Macaca mulatta TWF1 (Twinfilin-1)

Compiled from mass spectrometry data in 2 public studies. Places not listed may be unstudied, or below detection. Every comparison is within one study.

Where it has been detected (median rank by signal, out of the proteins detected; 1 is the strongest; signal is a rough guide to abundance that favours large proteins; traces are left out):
- cecum	rank 640 of 6500 (1 study)
- stomach	rank 730 of 6600 (1 study)
- pituitary gland	rank 960 of 7200 (1 study)
- ileocecum	rank 850 of 5300 (1 study)
- aortic arch	rank 850 of 4800 (1 study)
- adrenal gland	rank 1100 of 7100 (1 study)
- pancreas	rank 920 of 5300 (1 study)
- fallopian tube	rank 1000 of 6400 (1 study)
- carotid artery	rank 990 of 4500 (1 study)
- duodenum	rank 1300 of 5900 (1 study)
- kidney	rank 1300 of 5900 (1 study)
- femoral artery	rank 1000 of 3500 (1 study)
- lung	rank 1400 of 6200 (1 study)
- hypothalamus	rank 1400 of 6100 (1 study)
- skin of back	rank 1400 of 5300 (1 study)
- femoral vein	rank 1100 of 3300 (1 study)
- uterus	rank 1300 of 4800 (1 study)
- facial skin	rank 1200 of 3400 (1 study)
- thyroid gland	rank 1400 of 5000 (1 study)
- hippocampus	rank 1600 of 5800 (1 study)
- spleen	rank 1800 of 6400 (1 study)
- liver	rank 1600 of 4900 (1 study)
- supramarginal gyrus	rank 1900 of 6200 (1 study)
- thymus	rank 2300 of 6800 (1 study)
- superior temporal gyrus	rank 2100 of 6000 (1 study)
- frontal pole	rank 2200 of 6000 (1 study)
- ovary	rank 1900 of 4400 (1 study)

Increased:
- gestation day 110 vs day 85 — albumin-depleted amniotic fluid from pregnant rhesus macaques — 1.6-fold (n=7)

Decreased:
- gestation day 135 vs day 110 — albumin-depleted amniotic fluid from pregnant rhesus macaques — 1.6-fold (n=7)